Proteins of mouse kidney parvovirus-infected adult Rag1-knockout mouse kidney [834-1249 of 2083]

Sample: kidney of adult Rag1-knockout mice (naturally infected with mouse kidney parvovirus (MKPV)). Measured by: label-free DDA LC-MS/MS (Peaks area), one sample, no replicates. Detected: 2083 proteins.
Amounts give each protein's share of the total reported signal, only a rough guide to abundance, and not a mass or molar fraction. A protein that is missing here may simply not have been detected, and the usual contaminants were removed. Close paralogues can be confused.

Rank	Symbol	Description	Amount (ppm)
834	Rps28	40S ribosomal protein S28	140
835	Lpp	Lipoma-preferred partner homolog	140
836	Rpl28	Large ribosomal subunit protein eL28	140
837	Eif3b	Eukaryotic translation initiation factor 3 subunit B	140
838	Fkbp3	Peptidylprolyl isomerase	140
839	Ptges3	Prostaglandin E synthase 3	140
840	Calb1	Calbindin	140
841	Psmd6	26S proteasome non-ATPase regulatory subunit 6	140
842	Umod	Uromodulin	140
843	Ugt1a2	UDP-glucuronosyltransferase 1-2	140
844	Acaa1b	3-ketoacyl-CoA thiolase B, peroxisomal	140
845	G3bp1	Ras GTPase-activating protein-binding protein 1	140
846	Tmem43	Transmembrane protein 43	140
847	Mgst3	Glutathione S-transferase 3, mitochondrial	140
848	Acadsb	Short/branched chain specific acyl-CoA dehydrogenase, mitochondrial	140
849	Snx1	Sorting nexin-1	140
850	Clpp	ATP-dependent Clp protease proteolytic subunit, mitochondrial	140
851	Cryzl2	Quinone oxidoreductase-like protein 2	140
852	Fth1	Ferritin heavy chain	140
853	Lrrc59	Leucine-rich repeat-containing protein 59	140
854	Auh	Methylglutaconyl-CoA hydratase mitochondrial	130
855	Sept9	Septin-9	130
856	Ndufc2	NADH dehydrogenase [ubiquinone] 1 subunit C2	130
857	Vnn1	Pantetheinase	130
858	Septin9	Septin-9	130
859	Ctsl	Procathepsin L	130
860	Snrnp70	U1 small nuclear ribonucleoprotein 70 kDa	130
861	Tmed4	Transmembrane emp24 domain-containing protein 4	130
862	Atp6v0a4	V-type proton ATPase 116 kDa subunit a 4	130
863	Gns	N-acetylglucosamine-6-sulfatase	130
864	Hnrnpul2	Heterogeneous nuclear ribonucleoprotein U-like protein 2	130
865	Hacl1	2-hydroxyacyl-CoA lyase 1	130
866	Npepps	Puromycin-sensitive aminopeptidase	130
867	Ndufb10	NADH dehydrogenase [ubiquinone] 1 beta subcomplex subunit 10	130
868	Pafah1b1	Platelet-activating factor acetylhydrolase IB subunit beta	130
869	Qprt	Nicotinate-nucleotide pyrophosphorylase [carboxylating]	130
870	Pura	Transcriptional activator protein Pur-alpha	130
871	Elavl1	ELAV-like protein 1	130
872	Camk2d	Calcium/calmodulin-dependent protein kinase type II subunit delta	130
873	Rab5c	Ras-related protein Rab-5C	130
874	Psmc4	26S proteasome regulatory subunit 6B	130
875	Itih2	Inter-alpha-trypsin inhibitor heavy chain H2	130
876	Copa	Coatomer subunit alpha	130
877	Copb2	Coatomer subunit beta'	130
878	Clic5	Chloride intracellular channel protein 5	120
879	Ugt1a10	UDP-glucuronosyltransferase	120
880	Ywhaq	14-3-3 protein theta	120
881	Spon1	Spondin-1	120
882	Snrpb	Small nuclear ribonucleoprotein-associated protein B	120
883	Snrpn	Small nuclear ribonucleoprotein-associated protein N	120
884	Rps24	40S ribosomal protein S24	120
885	Pfkl	ATP-dependent 6-phosphofructokinase, liver type	120
886	Serpina1a	Alpha-1-antitrypsin 1-1	120
887	Ybx1	Y-box-binding protein 1	120
888	Afg3l2	Mitochondrial inner membrane m-AAA protease component AFG3L2	120
889	Fmo2	Dimethylaniline monooxygenase [N-oxide-forming] 2	120
890	Snrpd1	Small nuclear ribonucleoprotein Sm D1	120
891	Prcp	Lysosomal Pro-X carboxypeptidase	120
892	Lrp1	Low density lipoprotein receptor-related protein 1	120
893	Coasy	Bifunctional coenzyme A synthase	120
894	Get3	ATPase GET3	120
895	Scrn2	Secernin-2	120
896	Spr	Sepiapterin reductase	120
897	Gsta3	Glutathione S-transferase A3	120
898	Niban1	Protein Niban 1	120
899	Prom1	Prominin-1	120
900	Twf1	Twinfilin-1	120
901	Nfs1	Cysteine desulfurase	120
902	Sri	Sorcin	120
903	Sdhc	Succinate dehydrogenase cytochrome b560 subunit, mitochondrial	120
904	Ppp1r7	Protein phosphatase 1 regulatory subunit 7	120
905	Picalm	Phosphatidylinositol-binding clathrin assembly protein	120
906	Epb41l2	Band 4.1-like protein 2	120
907	Arg2	Arginase-2, mitochondrial	120
908	Crot	Peroxisomal carnitine O-octanoyltransferase	110
909	Arpc5	Actin-related protein 2/3 complex subunit 5	110
910	Rac1	RAS-related C3 botulinum substrate 1 isoform CRA_a	110
911	Ube2n	Ubiquitin-conjugating enzyme E2 N	110
912	Txnl1	Thioredoxin-like protein 1	110
913	Lrba	Lipopolysaccharide-responsive and beige-like anchor protein	110
914	Fbl	rRNA 2'-O-methyltransferase fibrillarin	110
915	Psmc6	26S proteasome regulatory subunit 10B	110
916	Ap1b1	AP-1 complex subunit beta-1	110
917	Prpf8	Pre-mRNA-processing-splicing factor 8	110
918	Dnm1l	Dynamin-1-like protein	110
919	Ddc	Aromatic-L-amino-acid decarboxylase	110
920	Ranbp1	Ran-specific GTPase-activating protein	110
921	Ckap4	Cytoskeleton-associated protein 4	110
922	Sfxn2	Sideroflexin-2	110
923	Snx3	Sorting nexin-3	110
924	Ndufs5	NADH dehydrogenase [ubiquinone] iron-sulfur protein 5	110
925	Matr3	MCG121979 isoform CRA_a	110
926	Csad	Cysteine sulfinic acid decarboxylase	110
927	Hexa	Beta-hexosaminidase subunit alpha	110
928	Eif6	Eukaryotic translation initiation factor 6	110
929	Uba2	SUMO-activating enzyme subunit 2	110
930	Mme	Neprilysin	110
931	Psmb8	Proteasome subunit beta type-8	110
932	Nipsnap1	Protein NipSnap homolog 1	110
933	Sec31a	Protein transport protein Sec31A	110
934	Cdc37	Hsp90 co-chaperone Cdc37	110
935	Ddx17	Probable ATP-dependent RNA helicase DDX17	110
936	Aldh3a2	Aldehyde dehydrogenase family 3 member A2	110
937	Eml2	Echinoderm microtubule-associated protein-like 2	110
938	Shmt1	Serine hydroxymethyltransferase	110
939	Eif3f	Eukaryotic translation initiation factor 3 subunit F	110
940	Ak2	Adenylate kinase 2, mitochondrial	110
941	Plg	Plasminogen	110
942	Eif2s1	Eukaryotic translation initiation factor 2 subunit 1	110
943	Scarb2	Lysosome membrane protein 2	110
944	S100a11	Protein S100-A11	100
945	Kif5b	Kinesin-1 heavy chain	100
946	Ddb1	DNA damage-binding protein 1	100
947	Tecr	Very-long-chain enoyl-CoA reductase	100
948	Pmm2	Phosphomannomutase 2	100
949	Thop1	Thimet oligopeptidase	100
950	Entpd5	Ectonucleoside triphosphate diphosphohydrolase 5	100
951	Cmbl	Carboxymethylenebutenolidase homolog	100
952	Eif3d	Eukaryotic translation initiation factor 3 subunit D	100
953	Ahnak	AHNAK nucleoprotein (desmoyokin)	100
954	Slc4a1	Band 3 anion transport protein	100
955	Ap1m1	AP-1 complex subunit mu-1	100
956	Trnt1	CCA tRNA nucleotidyltransferase 1, mitochondrial	100
957	Efhd2	EF-hand domain-containing protein D2	100
958	Ndufb11	NADH dehydrogenase [ubiquinone] 1 beta subcomplex subunit 11, mitochondrial	100
959	Acox3	Peroxisomal acyl-coenzyme A oxidase 3	100
960	Ndufa11	NADH dehydrogenase [ubiquinone] 1 alpha subcomplex subunit 11	100
961	Opa1	Dynamin-like GTPase OPA1, mitochondrial	100
962	Gnas	Guanine nucleotide-binding protein G(s) subunit alpha isoforms short	100
963	Api5	Apoptosis inhibitor 5	99
964	Khdrbs1	KH domain-containing, RNA-binding, signal transduction-associated protein 1	99
965	Slc9a3r2	Na(+)/H(+) exchange regulatory cofactor NHE-RF	99
966	Nherf2	Na(+)/H(+) exchange regulatory cofactor NHE-RF2	99
967	Atp5me	ATP synthase F(0) complex subunit e, mitochondrial	98
968	Atad3a	ATPase family AAA domain-containing protein 3A	98
969	Cnn3	Calponin-3	98
970	Arpc3	Actin-related protein 2/3 complex subunit 3	98
971	Myh10	Myosin-10	98
972	Cyp4a14	Cytochrome P450 4A14	98
973	Dctn1	Dynactin subunit 1	97
974	Bcap31	B-cell receptor-associated protein 31	97
975	Gna11	Guanine nucleotide-binding protein subunit alpha-11	97
976	Erp29	Endoplasmic reticulum resident protein 29	97
977	Sfn	14-3-3 protein sigma	97
978	Psat1	Phosphoserine aminotransferase	97
979	Ptgr2	Prostaglandin reductase 2	97
980	Micos13	MICOS complex subunit MIC13	96
981	Rpl19	Ribosomal protein L19	96
982	Mat2a	S-adenosylmethionine synthase	95
983	Atp5mk	ATP synthase F(0) complex subunit k, mitochondrial	95
984	Ssb	Lupus La protein homolog	94
985	Slc25a24	Mitochondrial adenyl nucleotide antiporter SLC25A24	94
986	Rpl39	Large ribosomal subunit protein eL39	94
987	Ola1	Obg-like ATPase 1	94
988	Tomm70	Mitochondrial import receptor subunit TOM70	94
989	Fhl2	Four and a half LIM domains protein 2	93
990	Rps27l	40S ribosomal protein S27	93
991	Mtx2	Metaxin-2	93
992	Serpinb9	Leukocyte elastase inhibitor	93
993	Dmgdh	Dimethylglycine dehydrogenase, mitochondrial	93
994	H1-5	Histone H1.5	93
995	Psmb5	Proteasome subunit beta type-5	92
996	Lgals3bp	Galectin-3-binding protein	92
997	Surf4	Surfeit locus protein 4	91
998	Cyfip1	Cytoplasmic FMR1-interacting protein 1	90
999	Hsdl2	Hydroxysteroid dehydrogenase-like protein 2	90
1000	Nt5c	5'(3')-deoxyribonucleotidase, cytosolic type	90
1001	Pgls	6-phosphogluconolactonase	88
1002	Cdc42	Cell division control protein 42 homolog	88
1003	Slc3a1	Amino acid transporter heavy chain SLC3A1	88
1004	Pip4k2c	Phosphatidylinositol 5-phosphate 4-kinase type-2 gamma	88
1005	Eif3l	Eukaryotic translation initiation factor 3 subunit L	88
1006	Magoh	Protein mago nashi homolog	87
1007	Tmed2	Transmembrane emp24 domain-containing protein 2	87
1008	Exoc8	Exocyst complex component 8	87
1009	Magohb	Protein mago nashi homolog 2	87
1010	Pcbd1	Pterin-4-alpha-carbinolamine dehydratase	87
1011	Actr1a	Alpha-centractin	86
1012	Tardbp	TAR DNA-binding protein 43	86
1013	Acot1	Acyl-coenzyme A thioesterase 1	86
1014	Erp44	Endoplasmic reticulum resident protein 44	86
1015	Psmd4	26S proteasome non-ATPase regulatory subunit 4	85
1016	Neu1	Sialidase-1	85
1017	Cda	Cytidine deaminase	85
1018	Sf3b3	Splicing factor 3B subunit 3	85
1019	Gaa	Lysosomal alpha-glucosidase	85
1020	Fahd1	Oxaloacetate tautomerase FAHD1, mitochondrial	85
1021	Vps4b	Vacuolar protein sorting-associated protein 4B	85
1022	Rpl29	60S ribosomal protein L29	85
1023	Gm3550	60S ribosomal protein L29	85
1024	Gm17669	60S ribosomal protein L29	85
1025	Eif3e	Eukaryotic translation initiation factor 3 subunit E	84
1026	Vapa	Vesicle-associated membrane protein-associated protein A	84
1027	Anp32b	Acidic leucine-rich nuclear phosphoprotein 32 family member B	84
1028	Ethe1	Persulfide dioxygenase ETHE1, mitochondrial	83
1029	Ahcyl1	S-adenosylhomocysteine hydrolase-like protein 1	83
1030	Gbp2	Guanylate-binding protein 2	82
1031	Sptan1	Spectrin alpha chain, non-erythrocytic 1	82
1032	Ap2s1	AP-2 complex subunit sigma	82
1033	Serpinb1a	Leukocyte elastase inhibitor A	82
1034	Naxe	NAD(P)H-hydrate epimerase	82
1035	Snrpd2	Small nuclear ribonucleoprotein Sm D2	82
1036	Ndufb5	NADH dehydrogenase (Ubiquinone) 1 beta subcomplex 5 isoform CRA_e	82
1037	H2-Ab1	H-2 class II histocompatibility antigen, A beta chain	81
1038	Hagh	Hydroxyacylglutathione hydrolase mitochondrial	81
1039	Sept8	Septin-8	81
1040	Gmfb	Glia maturation factor beta	81
1041	Septin8	Septin-8	81
1042	Coro1c	Coronin-1C	80
1043	Hrg	Histidine-rich glycoprotein	80
1044	Col6a3	Collagen type VI alpha 3	80
1045	Acp6	Lysophosphatidic acid phosphatase type 6	80
1046	Psmd12	26S proteasome non-ATPase regulatory subunit 12	79
1047	Ddx6	Probable ATP-dependent RNA helicase DDX6	79
1048	Phgdh	D-3-phosphoglycerate dehydrogenase	79
1049	Ambp	Protein AMBP	79
1050	Rab10	Ras-related protein Rab-10	78
1051	Galc	Galactocerebrosidase	78
1052	Numa1	Nuclear mitotic apparatus protein 1	77
1053	Btf3l4	Transcription factor BTF3 homolog 4	77
1054	Serpinf2	Alpha-2-antiplasmin	77
1055	Urod	Uroporphyrinogen decarboxylase	76
1056	Sae1	SUMO-activating enzyme subunit 1	76
1057	Ptges2	Prostaglandin E synthase 2	75
1058	Cd36	Platelet glycoprotein 4	75
1059	Pxn	Paxillin	75
1060	Suox	Sulfite oxidase, mitochondrial	75
1061	Mep1b	Meprin A subunit beta	75
1062	Fkbp4	Peptidyl-prolyl cis-trans isomerase FKBP4	75
1063	U2af2	U2 snRNP auxiliary factor large subunit	74
1064	Dync1li1	Cytoplasmic dynein 1 light intermediate chain 1	74
1065	Reg3g	Regenerating islet-derived protein 3-gamma	74
1066	Prss1	trypsin	74
1067	Igfbp7	Insulin-like growth factor-binding protein 7	74
1068	Sec61b	Protein transport protein Sec61 subunit beta	74
1069	Gm10320	Protein transport protein Sec61 subunit beta	74
1070	Nat8f1	N-acetyltransferase 8 (GCN5-related) family member 1	74
1071	Kars1	Lysine--tRNA ligase	74
1072	Kars	Lysine--tRNA ligase	74
1073	Psmd13	26S proteasome non-ATPase regulatory subunit 13	74
1074	Ruvbl1	RuvB-like 1	74
1075	Acad8	Acyl-Coenzyme A dehydrogenase family member 8	74
1076	Adhfe1	Hydroxyacid-oxoacid transhydrogenase mitochondrial	74
1077	Myl12a	Myosin, light chain 12A, regulatory, non-sarcomeric	74
1078	Ppp2cb	Serine/threonine-protein phosphatase 2A catalytic subunit beta isoform	73
1079	Ppp2ca	Serine/threonine-protein phosphatase 2A catalytic subunit alpha isoform	73
1080	Gnpda1	Glucosamine-6-phosphate deaminase 1	73
1081	Ralb	Ras-related protein Ral-B	73
1082	Snx6	Sorting nexin-6	73
1083	Lyplal1	Lysophospholipase-like protein 1	73
1084	Anxa11	Annexin A11	73
1085	Timm50	Mitochondrial import inner membrane translocase subunit TIM50	72
1086	Itih3	Inter-alpha-trypsin inhibitor heavy chain H3	72
1087	Manba	Beta-mannosidase	72
1088	Btf3	Transcription factor BTF3	72
1089	Tapbp	Tapasin	72
1090	Ptbp3	Polypyrimidine tract-binding protein 3	72
1091	Rars1	Arginine--tRNA ligase, cytoplasmic	72
1092	Gclm	Glutamate--cysteine ligase regulatory subunit	71
1093	Aldh1a1	Aldehyde dehydrogenase 1A1	71
1094	Lypla1	Acyl-protein thioesterase 1	71
1095	Apeh	Acylamino-acid-releasing enzyme	70
1096	Dhx15	DEAH (Asp-Glu-Ala-His) box polypeptide 15	70
1097	Tmpo	Lamina-associated polypeptide 2, isoforms beta/delta/epsilon/gamma	70
1098	Anxa7	Annexin A7	70
1099	Farsb	Phenylalanine--tRNA ligase beta subunit	69
1100	Ndufv2	NADH dehydrogenase [ubiquinone] flavoprotein 2, mitochondrial	69
1101	Nedd4	E3 ubiquitin-protein ligase NEDD4	69
1102	Nans	N-acetylneuraminate-9-phosphate synthase	69
1103	Csrp2	Cysteine and glycine-rich protein 2	69
1104	Marcks	Myristoylated alanine-rich C-kinase substrate	68
1105	Srsf5	Serine/arginine-rich splicing factor 5	68
1106	Lipa	Lysosomal acid lipase/cholesteryl ester hydrolase	68
1107	Hsd17b11	Estradiol 17-beta-dehydrogenase 11	68
1108	Iars1	Isoleucine--tRNA ligase, cytoplasmic	68
1109	Anp32a	Acidic leucine-rich nuclear phosphoprotein 32 family member A	68
1110	Capza1	F-actin-capping protein subunit alpha-1	68
1111	Snx12	Sorting nexin 12 isoform CRA_c	68
1112	Itpa	Inosine triphosphate pyrophosphatase	68
1113	Add3	Gamma-adducin	68
1114	Col6a1	Collagen alpha-1(VI) chain	67
1115	Pcbp2	Poly(rC)-binding protein 2	67
1116	Sec61a1	Protein transport protein Sec61 subunit alpha isoform 1	67
1117	Psmc2	26S proteasome regulatory subunit 7	67
1118	Nagk	N-acetyl-D-glucosamine kinase	66
1119	Gipc2	PDZ domain-containing protein GIPC2	66
1120	Gars1	Glycine--tRNA ligase	66
1121	Slc25a20	Mitochondrial carnitine/acylcarnitine carrier protein	66
1122	Sarnp	SAP domain-containing ribonucleoprotein	66
1123	Rnpep	Aminopeptidase B	66
1124	Eif4g1	Eukaryotic translation initiation factor 4 gamma 1	66
1125	Glrx3	Glutaredoxin-3	66
1126	Dcps	m7GpppX diphosphatase	65
1127	Ruvbl2	RuvB-like 2	65
1128	Chmp4b	Charged multivesicular body protein 4b	65
1129	Ilf2	Interleukin enhancer-binding factor 2	65
1130	Bub3	Mitotic checkpoint protein BUB3	65
1131	Lars1	Leucine--tRNA ligase, cytoplasmic	65
1132	Arf6	ADP-ribosylation factor 6	64
1133	Pakap	Paralemmin A kinase anchor protein	64
1134	Akap2	A-kinase anchor protein 2	64
1135	Mapk3	Mitogen-activated protein kinase 3	64
1136	Alyref	THO complex subunit 4	64
1137	C4b	Complement C4-B	64
1138	Rbbp7	Histone-binding protein RBBP7	64
1139	Rhog	Rho-related GTP-binding protein RhoG	64
1140	Rab11b	Ras-related protein Rab-11B	64
1141	Etf1	Eukaryotic peptide chain release factor subunit 1	63
1142	Utrn	Utrophin	63
1143	Eif2s2	Eukaryotic translation initiation factor 2 subunit 2	63
1144	Ganc	Neutral alpha-glucosidase C	63
1145	Mvp	Major vault protein	63
1146	Ces2c	Acylcarnitine hydrolase	63
1147	Nme1	Nucleoside diphosphate kinase A	63
1148	Eftud2	116 kDa U5 small nuclear ribonucleoprotein component	63
1149	Ak4	Adenylate kinase 4, mitochondrial	62
1150	Plin3	Perilipin-3	62
1151	Lasp1	LIM and SH3 domain protein 1	62
1152	Fkbp5	Peptidyl-prolyl cis-trans isomerase FKBP5	62
1153	Prpf19	Pre-mRNA-processing factor 19	61
1154	Snx5	Sorting nexin-5	61
1155	Map2k1	Dual specificity mitogen-activated protein kinase kinase 1	61
1156	Psmd14	26S proteasome non-ATPase regulatory subunit 14	61
1157	Serbp1	Plasminogen activator inhibitor 1 RNA-binding protein	61
1158	Akr1b7	Aldo-keto reductase family 1 member B7	61
1159	Icam1	Intercellular adhesion molecule 1	61
1160	Niban2	Protein Niban 2	61
1161	Gimap4	GTPase IMAP family member 4	60
1162	Prep	Prolyl endopeptidase	60
1163	Tpm3	Tropomyosin alpha-3 chain	60
1164	Itga3	Integrin alpha-3	60
1165	Apex1	DNA repair nuclease/redox regulator APEX1	60
1166	Vps26a	Vacuolar protein sorting-associated protein 26A	60
1167	Psmb6	Proteasome subunit beta type-6	60
1168	Dnaja3	DnaJ homolog subfamily A member 3, mitochondrial	60
1169	Caprin1	Caprin-1	60
1170	Lcn2	Neutrophil gelatinase-associated lipocalin	59
1171	Uso1	General vesicular transport factor p115	59
1172	Rcc1	Regulator of chromosome condensation	59
1173	H2-Aa	H-2 class II histocompatibility antigen, A-B alpha chain	59
1174	Cfd	Complement factor D	59
1175	Sgpl1	Sphingosine-1-phosphate lyase 1	59
1176	Gldc	Glycine dehydrogenase (decarboxylating), mitochondrial	59
1177	Eci2	Enoyl-CoA delta isomerase 2 mitochondrial	58
1178	Rras	Ras-related protein R-Ras	58
1179	Nars1	Asparagine--tRNA ligase, cytoplasmic	58
1180	Psmd5	26S proteasome non-ATPase regulatory subunit 5	58
1181	Cnn1	Calponin-1	58
1182	Nap1l4	Nucleosome assembly protein 1-like 4	57
1183	Hsd11b1	Corticosteroid 11-beta-dehydrogenase isozyme 1	57
1184	Snrnp200	U5 small nuclear ribonucleoprotein 200 kDa helicase	57
1185	Kctd12	BTB/POZ domain-containing protein KCTD12	57
1186	Fech	Ferrochelatase, mitochondrial	57
1187	Add1	Alpha-adducin	57
1188	Plpbp	Pyridoxal phosphate homeostasis protein	57
1189	Cbr4	3-oxoacyl-[acyl-carrier-protein] reductase	57
1190	Sf3b1	Splicing factor 3B subunit 1	56
1191	Hsd17b8	(3R)-3-hydroxyacyl-CoA dehydrogenase	56
1192	H2-Ke6	H2-K region-expressed gene 6	56
1193	Dpp3	Dipeptidyl peptidase 3	56
1194	Blmh	Bleomycin hydrolase	56
1195	Ptk7	Inactive tyrosine-protein kinase 7	56
1196	Nomo1	BOS complex subunit NOMO1	55
1197	Sh3bgrl3	SH3 domain-binding glutamic acid-rich-like protein 3	55
1198	Macroh2a1	Core histone macro-H2A.1	55
1199	Prps1	Ribose-phosphate pyrophosphokinase 1	55
1200	Gpd1l	Glycerol-3-phosphate dehydrogenase 1-like protein	55
1201	Prps1l3	Phosphoribosyl pyrophosphate synthetase 1-like 3	55
1202	Rcc2	Protein RCC2	55
1203	Eea1	Early endosome antigen 1	54
1204	Sacm1l	Phosphatidylinositol-3-phosphatase SAC1	54
1205	Anp32e	Acidic leucine-rich nuclear phosphoprotein 32 family member E	54
1206	Eif4h	Eukaryotic translation initiation factor 4H	54
1207	Ap1g1	AP-1 complex subunit gamma-1	54
1208	H2-D1	H-2 class I histocompatibility antigen, D-B alpha chain	54
1209	Epb41l1	Band 4.1-like protein 1	54
1210	Ppp1cb	Serine/threonine-protein phosphatase PP1-beta catalytic subunit	53
1211	Ap2a1	AP-2 complex subunit alpha-1	53
1212	Qars1	Glutamine--tRNA ligase	53
1213	Strap	Serine-threonine kinase receptor-associated protein	53
1214	Xdh	Xanthine dehydrogenase/oxidase	53
1215	H2ax	Histone H2AX	53
1216	Susd2	Sushi domain-containing protein 2	53
1217	Pcyox1	Prenylcysteine oxidase 1	53
1218	Tpm1	Tropomyosin alpha-1 chain	52
1219	Fbp2	Fructose-1,6-bisphosphatase isozyme 2	52
1220	Ostf1	Osteoclast-stimulating factor 1	52
1221	Stat3	Signal transducer and activator of transcription 3	52
1222	Apool	MICOS complex subunit Mic27	52
1223	Ctsc	Dipeptidyl peptidase 1	52
1224	Phpt1	14 kDa phosphohistidine phosphatase	52
1225	Isoc1	Isochorismatase domain-containing protein 1	51
1226	Eif3i	Eukaryotic translation initiation factor 3 subunit I	51
1227	Gnaq	Guanine nucleotide-binding protein G(q) subunit alpha	51
1228	Mapt	Microtubule-associated protein	51
1229	Cops2	COP9 signalosome complex subunit 2	51
1230	Rigi	Antiviral innate immune response receptor RIG-I	51
1231	Asph	Aspartyl/asparaginyl beta-hydroxylase	51
1232	Apoo	MICOS complex subunit Mic26	50
1233	Ykt6	Synaptobrevin homolog YKT6	50
1234	Nln	Neurolysin, mitochondrial	50
1235	Itih1	Inter-alpha-trypsin inhibitor heavy chain H1	50
1236	Tra2b	Transformer-2 protein homolog beta	50
1237	Ifi211	Interferon-activable protein 211	50
1238	Ndufb7	NADH dehydrogenase [ubiquinone] 1 beta subcomplex subunit 7	50
1239	Sult1c2	Sulfotransferase 1C2	50
1240	Ifi205a	Interferon-activable protein 205-A	50
1241	FAM120A	Constitutive coactivator of PPAR-gamma-like protein 1	50
1242	Echdc1	Ethylmalonyl-CoA decarboxylase	50
1243	Fubp1	Far upstream element-binding protein 1	50
1244	Prkcsh	Glucosidase 2 subunit beta	50
1245	Lbr	Delta(14)-sterol reductase LBR	49
1246	Metap2	Methionine aminopeptidase 2	49
1247	Copz1	Coatomer subunit zeta-1	49
1248	Acot12	Acetyl-coenzyme A thioesterase	49
1249	Pfn2	Profilin-2	49